Oreochromis niloticus rpl23a Large ribosomal subunit protein uL23

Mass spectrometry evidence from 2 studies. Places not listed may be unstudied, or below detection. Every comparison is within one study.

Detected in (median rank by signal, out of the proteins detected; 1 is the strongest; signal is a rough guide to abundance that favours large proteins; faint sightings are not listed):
sperm | rank 600 of 2700 (1 study)
kidney | rank 650 of 1100 (1 study)

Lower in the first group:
32 °C vs 28 °C for 120 days [sperm of adult male Nile tilapia]: 2.2x (n=6)